== Primary human cholangiocytes treated with 0.3 µM Compound X versus vehicle for 18 hours ==

Compound X is a strongly basic, lipophilic heterobifunctional degrader that recruits CRBN to a kinase target. In dogs it caused a bile duct toxicity, and the study links this to disruption of the autophagy–lysosome system. Here primary human intrahepatic cholangiocytes received 0.3 µM Compound X, the lowest dose tested, or DMSO vehicle for 18 hours.

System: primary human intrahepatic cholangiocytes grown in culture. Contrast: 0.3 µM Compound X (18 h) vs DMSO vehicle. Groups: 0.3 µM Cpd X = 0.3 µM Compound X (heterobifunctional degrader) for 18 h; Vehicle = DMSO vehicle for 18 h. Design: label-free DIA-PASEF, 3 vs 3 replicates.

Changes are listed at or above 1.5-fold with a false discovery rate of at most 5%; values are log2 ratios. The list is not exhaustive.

Of 7473 proteins tested, 26 were higher and 1 lower in “0.3 µM Cpd X” than in “Vehicle”.

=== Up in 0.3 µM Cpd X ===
gene	protein_id	protein_name	log2_fold_change
SC5D	O75845	Lathosterol oxidase	+1.6
CUTC	Q9NTM9	Copper homeostasis protein cutC homolog	+1.4
SQLE	Q14534	Squalene monooxygenase	+1.3
HMGCS1	Q01581	Hydroxymethylglutaryl-CoA synthase, cytoplasmic	+1.2
FDFT1	P37268	Squalene synthase	+1.2
FABP3	P05413	Fatty acid-binding protein, heart	+1.1
CYP1B1	Q16678	Cytochrome P450 1B1	+1.0
VKORC1	Q9BQB6	Vitamin K epoxide reductase complex subunit 1	+1.0
MSMO1	Q15800	Methylsterol monooxygenase 1	+1.0
ERG28	Q9UKR5	Ergosterol biosynthetic protein 28 homolog	+1.0
FADS1	O60427	Acyl-CoA (8-3)-desaturase	+0.9
CHST7	Q9NS84	Carbohydrate sulfotransferase 7	+0.9
CXCL12	P48061	Stromal cell-derived factor 1	+0.9
IDI1	Q13907	Isopentenyl-diphosphate Delta-isomerase 1	+0.8
HIGD1A	Q9Y241	HIG1 domain family member 1A, mitochondrial	+0.7
NCOA4	Q13772	Nuclear receptor coactivator 4	+0.7
MFSD14B	Q5SR56	Hippocampus abundant transcript-like protein 1	+0.7
YIPF6	Q96EC8	Protein YIPF6	+0.7
DHCR7	Q9UBM7	7-dehydrocholesterol reductase	+0.7
PET100	P0DJ07	Protein PET100 homolog, mitochondrial	+0.7
FADS2	O95864	Acyl-CoA 6-desaturase	+0.6
LAPTM4A	Q15012	Lysosomal-associated transmembrane protein 4A	+0.6
LDLR	P01130	Low-density lipoprotein receptor	+0.6
TAX1BP1	Q86VP1	Tax1-binding protein 1	+0.6
CYP51A1	Q16850	Lanosterol 14-alpha demethylase	+0.6
TMEM97	Q5BJF2	Sigma intracellular receptor 2	+0.6

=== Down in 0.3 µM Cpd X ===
symbol	accession	protein	log2_fold_change
PLIN2	Q99541	Perilipin-2	-0.8

The largest group of rising proteins belongs to cholesterol synthesis: SC5D, SQLE, HMGCS1, FDFT1, MSMO1, DHCR7, CYP51A1 and IDI1. LDLR, the cholesterol uptake receptor, rises with them, a pattern typical of SREBP2 activation when cholesterol is scarce in the endoplasmic reticulum. The lipid-droplet protein PLIN2 falls. The replicates are technical repeats from a single commercial cell lot.